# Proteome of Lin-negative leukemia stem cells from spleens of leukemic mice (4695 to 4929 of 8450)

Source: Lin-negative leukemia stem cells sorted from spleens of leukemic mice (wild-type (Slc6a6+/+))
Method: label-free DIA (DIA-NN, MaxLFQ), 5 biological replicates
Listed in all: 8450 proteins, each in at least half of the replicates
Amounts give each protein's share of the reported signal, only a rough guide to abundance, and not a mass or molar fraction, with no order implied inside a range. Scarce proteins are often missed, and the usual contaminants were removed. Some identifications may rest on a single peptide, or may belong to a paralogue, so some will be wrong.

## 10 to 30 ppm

| gene | protein |
| --- | --- |
| Aagab | Alpha- and gamma-adaptin-binding protein p34 |
| Abcb4 | Phosphatidylcholine translocator ABCB4 |
| Abhd10 | Palmitoyl-protein thioesterase ABHD10, mitochondrial |
| Abi3 | ABI gene family member 3 |
| Acox1 | Peroxisomal acyl-coenzyme A oxidase 1 |
| Agfg2 | Arf-GAP domain and FG repeat-containing protein 2 |
| Aggf1 | Angiogenic factor with G patch and FHA domains 1 |
| Agpat2 | 1-acyl-sn-glycerol-3-phosphate acyltransferase beta |
| Akap10 | A-kinase anchor protein 10, mitochondrial |
| Alg14 | UDP-N-acetylglucosamine transferase subunit ALG14 |
| Ambra1 | Activating molecule in BECN1-regulated autophagy protein 1 |
| Anapc10 | Anaphase-promoting complex subunit 10 |
| Ankrd44 | Serine/threonine-protein phosphatase 6 regulatory ankyrin repeat subunit B |
| Ankrd54 | Ankyrin repeat domain-containing protein 54 |
| Ankzf1 | tRNA endonuclease ANKZF1 |
| Antkmt | Adenine nucleotide translocase lysine N-methyltransferase |
| Arhgap4 | Rho GTPase-activating protein 4 |
| Arrdc1 | Arrestin domain-containing protein 1 |
| As3mt | Arsenite methyltransferase |
| Asb6 | Ankyrin repeat and SOCS box protein 6 |
| Aspa | Aspartoacylase |
| Atad5 | ATPase family AAA domain-containing protein 5 |
| Ate1 | Arginyl-tRNA--protein transferase 1 |
| Atp6ap1 | V-type proton ATPase subunit S1 |
| Atp9b | Probable phospholipid-transporting ATPase IIB |
| Baz2a | Bromodomain adjacent to zinc finger domain protein 2A |
| Bckdhb | 2-oxoisovalerate dehydrogenase subunit beta, mitochondrial |
| Bcl2 | Apoptosis regulator Bcl-2 |
| Bltp3b | Bridge-like lipid transfer protein family member 3B |
| Brca2 | Breast cancer type 2 susceptibility protein homolog |
| Brd8 | Bromodomain-containing protein 8 |
| Brd9 | Bromodomain-containing protein 9 |
| Bst2 | Bone marrow stromal antigen 2 |
| Casp2 | Caspase-2 |
| Ccdc186 | Coiled-coil domain-containing protein 186 |
| Cd2ap | CD2-associated protein |
| Cdc45 | Cell division control protein 45 homolog |
| Cdk5rap1 | Mitochondrial tRNA methylthiotransferase CDK5RAP1 |
| Cebpb | CCAAT/enhancer-binding protein beta |
| Cebpzos | Protein CEBPZOS |
| Cenpc | Centromere protein C |
| Chek1 | Serine/threonine-protein kinase Chk1 |
| Chmp7 | Charged multivesicular body protein 7 |
| Chp1 | Calcineurin B homologous protein 1 |
| Cog3 | Conserved oligomeric Golgi complex subunit 3 |
| Col18a1 | Collagen alpha-1(XVIII) chain |
| Ctbs | Di-N-acetylchitobiase |
| Ctc1 | CST complex subunit CTC1 |
| Cwf19l2 | CWF19-like protein 2 |
| Ddx55 | ATP-dependent RNA helicase DDX55 |
| Dennd6a | Protein DENND6A |
| Dhrs13 | Dehydrogenase/reductase SDR family member 13 |
| Dip2b | Disco-interacting protein 2 homolog B |
| Dnajc5 | DnaJ homolog subfamily C member 5 |
| Dpagt1 | UDP-N-acetylglucosamine--dolichyl-phosphate N-acetylglucosaminephosphotransferase |
| Dph1 | 2-(3-amino-3-carboxypropyl)histidine synthase subunit 1 |
| Dph2 | 2-(3-amino-3-carboxypropyl)histidine synthase subunit 2 |
| Dvl2 | Segment polarity protein dishevelled homolog DVL-2 |
| Eef1akmt1 | EEF1A lysine methyltransferase 1 |
| Elp6 | Elongator complex protein 6 |
| Emb | Embigin |
| Enpp5 | Ectonucleotide pyrophosphatase/phosphodiesterase family member 5 |
| Epx | Eosinophil peroxidase |
| Fam76b | Protein FAM76B |
| Fbxl6 | F-box/LRR-repeat protein 6 |
| Fbxw11 | F-box/WD repeat-containing protein 11 |
| Fga | Fibrinogen alpha chain |
| Fgfr1op2 | FGFR1 oncogene partner 2 homolog |
| Fhip2b | FHF complex subunit HOOK-interacting protein 2B |
| Frmd4a | FERM domain-containing protein 4A |
| Fuca1 | Tissue alpha-L-fucosidase |
| Fxyd5 | FXYD domain-containing ion transport regulator 5 |
| Gab2 | GRB2-associated-binding protein 2 |
| Golga7 | Golgin subfamily A member 7 |
| Gosr1 | Golgi SNAP receptor complex member 1 |
| Gp1ba | Platelet glycoprotein Ib alpha chain |
| Gtf2h4 | General transcription factor IIH subunit 4 |
| Hacl1 | 2-hydroxyacyl-CoA lyase 1 |
| Hecw1 | E3 ubiquitin-protein ligase HECW1 |
| Helz | Probable helicase with zinc finger domain |
| Helz2 | 3'-5' exoribonuclease HELZ2 |
| Hivep1 | Zinc finger protein 40 |
| Hpx | Hemopexin |
| Ibtk | Inhibitor of Bruton tyrosine kinase |
| Ighmbp2 | DNA-binding protein SMUBP-2 |
| Ino80 | Chromatin-remodeling ATPase INO80 |
| Insr | Insulin receptor |
| Jmjd6 | Bifunctional arginine demethylase and lysyl-hydroxylase JMJD6 |
| Jmjd7 | Bifunctional peptidase and (3S)-lysyl hydroxylase Jmjd7 |
| Jund | Transcription factor JunD |
| Kansl3 | KAT8 regulatory NSL complex subunit 3 |
| Kat6a | Histone acetyltransferase KAT6A |
| Kbtbd4 | Kelch repeat and BTB domain-containing protein 4 |
| Kcnn4 | Intermediate conductance calcium-activated potassium channel protein 4 |
| Kctd14 | Potassium channel tetramerisation domain-containing 14 |
| Khdc4 | KH homology domain-containing protein 4 |
| Khk | Ketohexokinase |
| Kidins220 | Kinase D-interacting substrate 220 |
| Kmt5c | Histone-lysine N-methyltransferase KMT5C |
| Kras | GTPase KRas |
| Krit1 | Krev interaction trapped protein 1 |
| Letmd1 | LETM1 domain-containing protein 1 |
| Lgals8 | Galectin-8 |
| Lhpp | Phospholysine phosphohistidine inorganic pyrophosphate phosphatase |
| Lrrc41 | Leucine-rich repeat-containing protein 41 |
| Lyz2 | Lysozyme C-2 |
| Maco1 | Macoilin |
| Map2k7 | Dual specificity mitogen-activated protein kinase kinase 7 |
| Matk | Megakaryocyte-associated tyrosine-protein kinase |
| Mcrip1 | Mapk-regulated corepressor-interacting protein 1 |
| Mcur1 | Mitochondrial calcium uniporter regulator 1 |
| Med13l | Mediator of RNA polymerase II transcription subunit 13-like |
| Med25 | Mediator of RNA polymerase II transcription subunit 25 |
| Mettl8 | tRNA N(3)-cytidine methyltransferase METTL8, mitochondrial |
| Mga | MAX gene-associated protein |
| Minpp1 | Multiple inositol polyphosphate phosphatase 1 |
| Mitd1 | MIT domain-containing protein 1 |
| Mkln1 | Muskelin |
| Mknk1 | MAP kinase-interacting serine/threonine-protein kinase 1 |
| Mmgt2 | Membrane magnesium transporter 2 |
| Mpv17 | Mitochondrial inner membrane protein Mpv17 |
| Mrps24 | Small ribosomal subunit protein uS3m |
| Mthfsd | Methenyltetrahydrofolate synthase domain-containing protein |
| Mvb12a | Multivesicular body subunit 12A |
| Myo5a | Unconventional myosin-Va |
| N4bp2 | NEDD4-binding protein 2 |
| Naglu | Alpha-N-acetylglucosaminidase |
| Nagpa | N-acetylglucosamine-1-phosphodiester alpha-N-acetylglucosaminidase |
| Nbn | Nibrin |
| Ncaph2 | Condensin-2 complex subunit H2 |
| Nck2 | Cytoplasmic protein NCK2 |
| Ncor2 | Nuclear receptor corepressor 2 |
| Nkap | NF-kappa-B-activating protein |
| Npl | N-acetylneuraminate lyase |
| Nr2c2 | Nuclear receptor subfamily 2 group C member 2 |
| Nras | GTPase NRas |
| Numb | Protein numb homolog |
| Ogfod3 | 2-oxoglutarate and iron-dependent oxygenase domain-containing protein 3 |
| Osbpl11 | Oxysterol-binding protein-related protein 11 |
| Patl1 | Protein PAT1 homolog 1 |
| Pde6d | Retinal rod rhodopsin-sensitive cGMP 3',5'-cyclic phosphodiesterase subunit delta |
| Pex10 | Peroxisome biogenesis factor 10 |
| Pex16 | Peroxisomal membrane protein PEX16 |
| Pfkfb2 | 6-phosphofructo-2-kinase/fructose-2,6-bisphosphatase 2 |
| Pfkfb3 | 6-phosphofructo-2-kinase |
| Phka2 | Phosphorylase b kinase regulatory subunit alpha, liver isoform |
| Pi4kb | Phosphatidylinositol 4-kinase beta |
| Pikfyve | 1-phosphatidylinositol 3-phosphate 5-kinase |
| Pla2g4c | Cytosolic phospholipase A2 gamma |
| Plekha5 | Pleckstrin homology domain-containing, family A member 5 |
| Plscr3 | Phospholipid scramblase 3 |
| Polg | DNA polymerase subunit gamma-1 |
| Pou2f1 | POU domain, class 2, transcription factor 1 |
| Ppp1r12c | Protein phosphatase 1 regulatory subunit 12C |
| Ppp1r18 | Phostensin |
| Ppp3r1 | Calcineurin subunit B type 1 |
| Prorsd1 | Prolyl-tRNA synthetase associated domain-containing protein 1 |
| Prtn3 | Myeloblastin |
| Q5XFZ0 | UPF0711 protein C18orf21 homolog |
| Q80X32 | UPF0461 protein C5orf24 homolog |
| Q8K039 | Uncharacterized protein KIAA1143 homolog |
| Qsox2 | Sulfhydryl oxidase 2 |
| R3hdm1 | R3H domain-containing 1 |
| Rab3d | Ras-related protein Rab-3D |
| Rbpms2 | RNA-binding protein with multiple splicing 2 |
| Rcc1l | RCC1-like G exchanging factor-like protein |
| Rel | Proto-oncogene c-Rel |
| Retreg3 | Reticulophagy regulator 3 |
| Rfx3 | Transcription factor RFX3 |
| Rgs14 | Regulator of G-protein signaling 14 |
| Riok3 | Serine/threonine-protein kinase RIO3 |
| Rnf128 | E3 ubiquitin-protein ligase RNF128 |
| Rttn | Rotatin |
| Rufy1 | RUN and FYVE domain-containing protein 1 |
| Rusc1 | AP-4 complex accessory subunit RUSC1 |
| Rybp | RING1 and YY1-binding protein |
| S100a4 | Protein S100-A4 |
| S100a6 | Protein S100-A6 |
| Sbno2 | Protein strawberry notch homolog 2 |
| Scaf1 | Splicing factor, arginine/serine-rich 19 |
| Selenos | Selenoprotein S |
| Serpine2 | Glia-derived nexin |
| Sgo1 | Shugoshin 1 |
| Sgsh | Heparan N-sulfatase |
| Sidt2 | SID1 transmembrane family member 2 |
| Slain2 | SLAIN motif-containing protein 2 |
| Slc25a51 | Mitochondrial nicotinamide adenine dinucleotide transporter SLC25A51 |
| Slc6a6 | Sodium- and chloride-dependent taurine transporter |
| Slc7a6os | Probable RNA polymerase II nuclear localization protein SLC7A6OS |
| Slpi | Antileukoproteinase |
| Smpd1 | Sphingomyelin phosphodiesterase |
| Snap47 | Synaptosomal-associated protein 47 |
| Snupn | Snurportin-1 |
| Snx17 | Sorting nexin-17 |
| Spi1 | Transcription factor PU.1 |
| Srek1ip1 | Protein SREK1IP1 |
| St7 | Suppressor of tumorigenicity 7 protein |
| Steep1 | STING ER exit protein |
| Stx6 | Syntaxin-6 |
| Stxbp3 | Syntaxin-binding protein 3 |
| Sumo3 | Small ubiquitin-related modifier 3 |
| Syap1 | Synapse-associated protein 1 |
| Taf5l | TAF5-like RNA polymerase II p300/CBP-associated factor-associated factor 65 kDa subunit 5L |
| Tbc1d22a | TBC1 domain family member 22A |
| Tgoln1 | Trans-Golgi network integral membrane protein 1 |
| Tinf2 | TERF1-interacting nuclear factor 2 |
| Tipin | TIMELESS-interacting protein |
| Tjp2 | Tight junction protein 2 |
| Tm9sf1 | Transmembrane 9 superfamily member 1 |
| Tmem205 | Transmembrane protein 205 |
| Traf2 | TNF receptor-associated factor 2 |
| Trappc11 | Trafficking protein particle complex subunit 11 |
| Trmu | Mitochondrial tRNA-specific 2-thiouridylase 1 |
| Trnau1ap | tRNA selenocysteine 1-associated protein 1 |
| Tsen2 | tRNA-splicing endonuclease subunit Sen2 |
| Txndc15 | Thioredoxin domain-containing protein 15 |
| Uhrf2 | E3 ubiquitin-protein ligase UHRF2 |
| Usp25 | Ubiquitin carboxyl-terminal hydrolase 25 |
| Vps26c | Vacuolar protein sorting-associated protein 26C |
| Vps50 | Syndetin |
| Wars2 | Tryptophan--tRNA ligase, mitochondrial |
| Washc4 | WASH complex subunit 4 |
| Wdr83 | WD repeat domain-containing protein 83 |
| Xxylt1 | Xyloside xylosyltransferase 1 |
| Ypel5 | Protein yippee-like 5 |
| Ythdc2 | 3'-5' RNA helicase YTHDC2 |
| Zbtb33 | Transcriptional regulator Kaiso |
| Zcchc17 | Zinc finger CCHC domain-containing protein 17 |
| Zcchc9 | Zinc finger CCHC domain-containing protein 9 |
| Zdhhc20 | Palmitoyltransferase ZDHHC20 |
| Zfp384 | Zinc finger protein 384 |
| Znf654 | Zinc finger protein 654 |
| Znf771 | Zinc finger protein 771 |
| Znfx1 | NFX1-type zinc finger-containing protein 1 |
| Zwilch | Protein zwilch homolog |